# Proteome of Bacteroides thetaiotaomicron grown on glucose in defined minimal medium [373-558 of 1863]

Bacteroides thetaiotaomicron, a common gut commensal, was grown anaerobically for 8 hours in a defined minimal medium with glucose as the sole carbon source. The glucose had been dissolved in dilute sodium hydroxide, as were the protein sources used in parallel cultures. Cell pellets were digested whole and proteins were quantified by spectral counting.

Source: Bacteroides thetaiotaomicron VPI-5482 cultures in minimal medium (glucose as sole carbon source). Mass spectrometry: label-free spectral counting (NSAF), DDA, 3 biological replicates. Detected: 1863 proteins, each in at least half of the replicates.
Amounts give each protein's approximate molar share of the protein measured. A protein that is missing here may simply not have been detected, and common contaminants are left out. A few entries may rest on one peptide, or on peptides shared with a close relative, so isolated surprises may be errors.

| rank | gene name | description | abundance (%) | seen in |
| --- | --- | --- | --- | --- |
| 373 | BT_1085 | Putative lipoprotein | 0.057 | 3/3 |
| 374 | ettA | Energy-dependent translational throttle protein EttA (EC 3.6.1.-) (Translational regulatory factor EttA) | 0.057 | 3/3 |
| 375 | BT_1259 | Choloylglycine hydrolase | 0.057 | 3/3 |
| 376 | BT_3721 | DUF2007 domain-containing protein | 0.057 | 2/3 |
| 377 | BT_3629 | Lipoprotein | 0.057 | 3/3 |
| 378 | hisI | Histidine biosynthesis bifunctional protein HisIE | 0.056 | 3/3 |
| 379 | BT_0256 | Phage protein | 0.056 | 3/3 |
| 380 | topA | DNA topoisomerase 1 (EC 5.6.2.1) (DNA topoisomerase I) | 0.056 | 3/3 |
| 381 | asnS | Asparagine--tRNA ligase | 0.056 | 3/3 |
| 382 | BT_4690 | Alpha-amylase | 0.056 | 3/3 |
| 383 | BT_4554 | Purine nucleoside phosphorylase II | 0.055 | 3/3 |
| 384 | BT_3937 | TPR domain-containing protein | 0.055 | 3/3 |
| 385 | panD | Aspartate 1-decarboxylase | 0.055 | 3/3 |
| 386 | BT_2403 | Aspartokinase/homoserine dehydrogenase | 0.054 | 3/3 |
| 387 | argC | N-acetyl-gamma-glutamyl-phosphate reductase | 0.054 | 3/3 |
| 388 | BT_1998 | Anaerobic ribonucleoside-triphosphate reductase | 0.054 | 3/3 |
| 389 | alaS | Alanine--tRNA ligase | 0.054 | 3/3 |
| 390 | BT_1576 | Putative Pirin family protein | 0.054 | 3/3 |
| 391 | BT_4386 | Hypoxanthine phosphoribosyltransferase (EC 2.4.2.8) | 0.054 | 3/3 |
| 392 | BT_0147 | Lipoprotein | 0.054 | 3/3 |
| 393 | BT_0789 | Malonyl CoA-acyl carrier protein transacylase (EC 2.3.1.39) | 0.054 | 3/3 |
| 394 | BT_2976 | Peptidyl-prolyl cis-trans isomerase (EC 5.2.1.8) | 0.053 | 3/3 |
| 395 | atpD | ATP synthase subunit beta | 0.053 | 3/3 |
| 396 | BT_1439 | SusD homolog | 0.053 | 3/3 |
| 397 | BT_0902 | DNA-binding protein | 0.053 | 3/3 |
| 398 | BT_1974 | Metallopeptidase family M24, putative Xaa-Pro dipeptidase | 0.052 | 3/3 |
| 399 | BT_1333 | Putative dihydropyrimidine dehydrogenase | 0.052 | 3/3 |
| 400 | BT_1383 | Oxidoreductase, aldo/keto reductase | 0.052 | 3/3 |
| 401 | cmk | Cytidylate kinase | 0.052 | 3/3 |
| 402 | BT_2049 | Transcriptional regulator | 0.052 | 3/3 |
| 403 | zwf | Glucose-6-phosphate 1-dehydrogenase (G6PD) (EC 1.1.1.49) | 0.052 | 3/3 |
| 404 | BT_2522 | Xaa-Pro aminopeptidase | 0.052 | 3/3 |
| 405 | BT_0149 | Peptidase | 0.052 | 3/3 |
| 406 | BT_1200 | DUF4251 domain-containing protein | 0.052 | 3/3 |
| 407 | AB6-1_Cage3_bin.98_01069 |  | 0.051 | 3/3 |
| 408 | BT_1952 | Fe3+ ABC transporter, periplasmic iron-binding protein | 0.051 | 3/3 |
| 409 | BT_2388 | ATP-binding protein | 0.051 | 3/3 |
| 410 | BT_0885 | Putative cation efflux pump | 0.051 | 3/3 |
| 411 | BT_2233 | DUF4834 family protein | 0.051 | 3/3 |
| 412 | BT_2091 | methylmalonyl-CoA mutase (EC 5.4.99.2) | 0.051 | 3/3 |
| 413 | folD | Bifunctional protein FolD | 0.05 | 3/3 |
| 414 | ftsH | ATP-dependent zinc metalloprotease FtsH (EC 3.4.24.-) | 0.05 | 3/3 |
| 415 | BT_2085 | Putative succinyl-diaminopimelate desuccinylase | 0.05 | 3/3 |
| 416 | menB | 1,4-dihydroxy-2-naphthoyl-CoA synthase (DHNA-CoA synthase) (EC 4.1.3.36) | 0.05 | 3/3 |
| 417 | BT_0785 | Glutamine synthetase I | 0.05 | 3/3 |
| 418 | BT_4126 | Flavoprotein | 0.05 | 3/3 |
| 419 | gyrA | DNA gyrase subunit A (EC 5.6.2.2) | 0.049 | 3/3 |
| 420 | pyrI | Aspartate carbamoyltransferase regulatory chain | 0.049 | 3/3 |
| 421 | ahcY | Adenosylhomocysteinase | 0.049 | 3/3 |
| 422 | BT_1146 | Putative metallo-beta-lactamase | 0.049 | 3/3 |
| 423 | BT_1560 | nicotinate-nucleotide diphosphorylase (carboxylating) (EC 2.4.2.19) (Quinolinate phosphoribosyltransferase [decarboxylating]) | 0.049 | 3/3 |
| 424 | BT_2016 | dTDP-glucose 4,6-dehydratase (EC 4.2.1.46) | 0.049 | 3/3 |
| 425 | BT_1805 | Electron transfer flavoprotein alpha-subunit | 0.048 | 3/3 |
| 426 | BT_3243 | DUF4987 domain-containing protein | 0.048 | 3/3 |
| 427 | BT_2257 | Lipoprotein, putative | 0.048 | 3/3 |
| 428 | queA | S-adenosylmethionine:tRNA ribosyltransferase-isomerase (EC 2.4.99.17) (Queuosine biosynthesis protein QueA) | 0.048 | 3/3 |
| 429 | BT_1298 | V-type ATP synthase subunit B | 0.047 | 3/3 |
| 430 | pdxA | 4-hydroxythreonine-4-phosphate dehydrogenase | 0.047 | 3/3 |
| 431 | BT_0518 | Bifunctional purine biosynthesis protein, putative 5-aminoimidazole-4-carboxamide ribonucleotide(AICAR) transformylase/IMP cyclohydrolase | 0.047 | 3/3 |
| 432 | BT_1526 | Inositol-3-phosphate synthase 1 | 0.047 | 3/3 |
| 433 | BT_2759 | DUF2795 domain-containing protein | 0.046 | 3/3 |
| 434 | asnA | Aspartate--ammonia ligase | 0.046 | 3/3 |
| 435 | BT_4212 | Putative LemA protein | 0.046 | 3/3 |
| 436 | BT_0187 | Possible Pirin family protein | 0.046 | 3/3 |
| 437 | BT_1487 | Quinonprotein alcohol dehydrogenase-like protein | 0.046 | 3/3 |
| 438 | trpB | Tryptophan synthase beta chain | 0.045 | 3/3 |
| 439 | BT_0321 | Cytidine/deoxycytidylate deaminase | 0.045 | 3/3 |
| 440 | BT_0785a | Integrase | 0.045 | 3/3 |
| 441 | BT_1337 | Putative aminopeptidase C | 0.044 | 3/3 |
| 442 | metK | S-adenosylmethionine synthase | 0.044 | 3/3 |
| 443 | cysS | Cysteine--tRNA ligase | 0.044 | 3/3 |
| 444 | BT_1881 | Purine nucleoside phosphorylase (EC 2.4.2.1) (Inosine-guanosine phosphorylase) | 0.044 | 3/3 |
| 445 | BT_0532 | Anthranilate synthase component I | 0.044 | 3/3 |
| 446 | msrA | Multifunctional fusion protein | 0.044 | 3/3 |
| 447 | BT_1007 | Putative lipoprotein | 0.044 | 3/3 |
| 448 | BT_4045 | Aminoacyl-histidine dipeptidase | 0.044 | 3/3 |
| 449 | leuS | Leucine--tRNA ligase | 0.044 | 3/3 |
| 450 | BT_1486 | Quinoprotein amine dehydrogenase-like protein | 0.044 | 3/3 |
| 451 | BT_0848 | Flagellar protein FlbD | 0.043 | 3/3 |
| 452 | BT_0258 | Putative glucosamine-6-phosphate deaminase-like protein BT_0258 | 0.043 | 3/3 |
| 453 | BT_0331 | Ketoisovalerate oxidoreductase subunit vorB | 0.043 | 2/3 |
| 454 | BT_3469 | Probable secreted glycosyl hydrolase | 0.043 | 3/3 |
| 455 | BT_1908 | Lipoprotein | 0.043 | 3/3 |
| 456 | BT_0771 | 1,4-alpha-glucan branching enzyme (EC 2.4.1.18) | 0.043 | 3/3 |
| 457 | purT | Formate-dependent phosphoribosylglycinamide formyltransferase | 0.043 | 3/3 |
| 458 | BT_4041 | DUF349 domain-containing protein | 0.042 | 3/3 |
| 459 | rsfS | Ribosomal silencing factor RsfS | 0.042 | 3/3 |
| 460 | hisS | Histidine--tRNA ligase | 0.042 | 3/3 |
| 461 | BT_4500 | Fimbrillin family protein | 0.042 | 3/3 |
| 462 | AB6-1_Cage3_bin.98_02204 |  | 0.041 | 3/3 |
| 463 | bipA | 50S ribosomal subunit assembly factor BipA (EC 3.6.5.-) (GTP-binding protein BipA) | 0.041 | 3/3 |
| 464 | BT_0901 | Putative universal stress protein UspA | 0.041 | 3/3 |
| 465 | rpsT | Small ribosomal subunit protein bS20 | 0.041 | 2/3 |
| 466 | BT_2554 | Putative DNA-binding protein | 0.041 | 2/3 |
| 467 | BT_0924 | S-layer domain containing protein | 0.041 | 3/3 |
| 468 | BT_4254 | Putative TPR domain protein | 0.041 | 3/3 |
| 469 | BT_1440 | SusC homolog | 0.041 | 3/3 |
| 470 | trpC | Indole-3-glycerol phosphate synthase | 0.041 | 3/3 |
| 471 | argB | Acetylglutamate kinase | 0.04 | 3/3 |
| 472 | BT_0549 | Putative thioredoxin | 0.04 | 3/3 |
| 473 | BT_4378 | Protein-export membrane protein SecG | 0.04 | 3/3 |
| 474 | BT_4129 | Outer membrane assembly protein | 0.04 | 3/3 |
| 475 | BT_2159 | Putative oxidoreductase | 0.04 | 3/3 |
| 476 | BT_0372 | Aldose 1-epimerase (EC 5.1.3.3) | 0.04 | 3/3 |
| 477 | aspS | Aspartate--tRNA ligase | 0.04 | 3/3 |
| 478 | BT_2758 | Phosphate-selective porin O and P | 0.04 | 3/3 |
| 479 | BT_1456 | Thioredoxin (TRX) | 0.039 | 3/3 |
| 480 | BT_3080 | Cysteine synthase (EC 2.5.1.47) | 0.039 | 3/3 |
| 481 | atpF | ATP synthase subunit b | 0.039 | 3/3 |
| 482 | BT_0309 | Dihydrolipoyl dehydrogenase (EC 1.8.1.4) | 0.039 | 3/3 |
| 483 | BT_0904 | Protein BatD | 0.039 | 3/3 |
| 484 | BT_0587 | Prolyl oligopeptidase family protein | 0.039 | 3/3 |
| 485 | BT_1615 | Aminoacyl-histidine dipeptidase | 0.038 | 3/3 |
| 486 | BT_2043 | DUF6249 domain-containing protein | 0.038 | 3/3 |
| 487 | BT_0227 | OMP_b-brl domain-containing protein | 0.038 | 3/3 |
| 488 | valS | Valine--tRNA ligase | 0.038 | 3/3 |
| 489 | BT_0217 | Nitroreductase-like protein | 0.038 | 3/3 |
| 490 | BT_3236 | DUF4987 domain-containing protein | 0.038 | 3/3 |
| 491 | BT_1580 | Lactoylglutathione lyase | 0.038 | 3/3 |
| 492 | pyrB | Aspartate carbamoyltransferase catalytic subunit | 0.038 | 3/3 |
| 493 | BT_1680 | Putative NADH dehydrogenase/NAD(P)H nitroreductase | 0.038 | 3/3 |
| 494 | BT_2077 | Acetolactate synthase (EC 2.2.1.6) | 0.037 | 3/3 |
| 495 | lpxD | UDP-3-O-acylglucosamine N-acyltransferase | 0.037 | 3/3 |
| 496 | glsB | Glycine N(alpha)-acyltransferase | 0.037 | 3/3 |
| 497 | hcp | Hydroxylamine reductase | 0.037 | 3/3 |
| 498 | BT_1364 | Beta sliding clamp | 0.037 | 3/3 |
| 499 | BT_3242 | Substrate import-associated zinc metallohydrolase lipoprotein | 0.037 | 3/3 |
| 500 | BT_1488 | Putative cell surface protein | 0.037 | 3/3 |
| 501 | BT_2259 | Putative lipoprotein | 0.037 | 3/3 |
| 502 | BT_3844 | DNA helicase (EC 3.6.4.12) | 0.037 | 3/3 |
| 503 | BT_1542 | Putative pyridine nucleotide-disulfide oxidoreductase | 0.037 | 3/3 |
| 504 | BT_3708 | Alkaline phosphatase III | 0.037 | 3/3 |
| 505 | BT_0535 | Iron-containing alcohol dehydrogenase | 0.037 | 3/3 |
| 506 | BT_3649 | Putative modulator of DNA gyrase | 0.036 | 3/3 |
| 507 | BT_4582 | Amidophosphoribosyltransferase (ATase) (EC 2.4.2.14) (Glutamine phosphoribosylpyrophosphate amidotransferase) | 0.036 | 3/3 |
| 508 | panC | Pantothenate synthetase | 0.036 | 3/3 |
| 509 | BT_2479 | Iron-regulated protein A | 0.036 | 3/3 |
| 510 | BT_3406 | ABC transporter permease | 0.036 | 3/3 |
| 511 | BT_1799 | Putative vitamin B12 receptor | 0.036 | 3/3 |
| 512 | BT_1341 | UDP-glucose 6-dehydrogenase (EC 1.1.1.22) | 0.036 | 3/3 |
| 513 | BT_1334 | PhoH-like protein | 0.036 | 3/3 |
| 514 | gmk | Guanylate kinase | 0.036 | 3/3 |
| 515 | BT_3320 | Dihydrodipicolinate reductase | 0.035 | 3/3 |
| 516 | BT_0429 | Indolepyruvate oxidoreductase subunit iorB | 0.035 | 3/3 |
| 517 | ssb | Single-stranded DNA-binding protein | 0.035 | 3/3 |
| 518 | BT_4002 | ATPase, ParA family | 0.035 | 3/3 |
| 519 | BT_4327 | DUF4836 family protein | 0.035 | 3/3 |
| 520 | nadA | Quinolinate synthase (EC 2.5.1.72) | 0.035 | 3/3 |
| 521 | BT_4306 | DUF4270 domain-containing protein | 0.035 | 3/3 |
| 522 | ftsY | Signal recognition particle receptor FtsY (SRP receptor) | 0.035 | 3/3 |
| 523 | BT_2850 | Putative two-component system sensor histidine kinase | 0.035 | 3/3 |
| 524 | BT_3971 | Glutathione peroxidase | 0.035 | 3/3 |
| 525 | BT_4382 | DUF4831 family protein | 0.035 | 3/3 |
| 526 | BT_1345 | Glycosyltransferase | 0.035 | 3/3 |
| 527 | BT_2402 | Phosphoglycerate mutase | 0.034 | 3/3 |
| 528 | BT_2497 | Membrane fusion efflux protein | 0.034 | 3/3 |
| 529 | kbl | 2-amino-3-ketobutyrate coenzyme A ligase (AKB ligase) (EC 2.3.1.29) (Glycine acetyltransferase) | 0.034 | 3/3 |
| 530 | BT_2472 | Histone H1 | 0.034 | 3/3 |
| 531 | dapA | 4-hydroxy-tetrahydrodipicolinate synthase (HTPA synthase) (EC 4.3.3.7) | 0.034 | 3/3 |
| 532 | BT_2783 | Transcriptional regulator | 0.034 | 3/3 |
| 533 | BT_3912 | Chromosome partition protein Smc | 0.034 | 3/3 |
| 534 | argS | Arginine--tRNA ligase | 0.034 | 3/3 |
| 535 | BT_0557 | carbamoyl-phosphate synthase (glutamine-hydrolyzing) (EC 6.3.5.5) (Carbamoyl-phosphate synthetase ammonia chain) | 0.033 | 3/3 |
| 536 | BT_3409 | cysteine desulfurase (EC 2.8.1.7) | 0.033 | 3/3 |
| 537 | AB6-1_Cage3_bin.98_02252 |  | 0.033 | 3/3 |
| 538 | BT_3337 | Outer membrane protein oprM, multidrug resistance protein | 0.033 | 3/3 |
| 539 | cysQ | 3'(2'),5'-bisphosphate nucleotidase CysQ | 0.033 | 3/3 |
| 540 | prfC | Peptide chain release factor 3 (RF-3) | 0.033 | 3/3 |
| 541 | BT_2418 | START_2 domain-containing protein | 0.032 | 3/3 |
| 542 | BT_4664 | tryptophan synthase (EC 4.2.1.20) | 0.032 | 3/3 |
| 543 | BT_2051 | Acetyltransferase-like, GNAT family | 0.032 | 3/3 |
| 544 | trpA | Tryptophan synthase alpha chain | 0.032 | 3/3 |
| 545 | BT_1687 | Sodium pump decarboxylase, gamma subunit | 0.032 | 3/3 |
| 546 | BT_1311 | RNA polymerase sigma factor rpoD (Sigma-A) | 0.032 | 3/3 |
| 547 | BT_4331 | Putative methyltransferase | 0.032 | 3/3 |
| 548 | BT_1654 | Polysialic acid transport protein kpsD | 0.031 | 3/3 |
| 549 | recX | Regulatory protein RecX | 0.031 | 3/3 |
| 550 | secA | Protein translocase subunit SecA | 0.031 | 3/3 |
| 551 | AB6-1_Cage3_bin.98_00474 |  | 0.031 | 3/3 |
| 552 | BT_0334 | Tetratricopeptide repeat protein | 0.031 | 3/3 |
| 553 | BT_3335 | Carb-bd_dom_fam9 domain-containing protein | 0.031 | 3/3 |
| 554 | BT_2387 | O-acetylhomoserine (Thiol)-lyase | 0.031 | 3/3 |
| 555 | BT_0630 | Exodeoxyribonuclease | 0.031 | 3/3 |
| 556 | BT_2032 | SusC homolog | 0.031 | 3/3 |
| 557 | BT_1359 | Tetratricopeptide repeat family protein | 0.03 | 3/3 |
| 558 | ackA | Acetate kinase | 0.03 | 3/3 |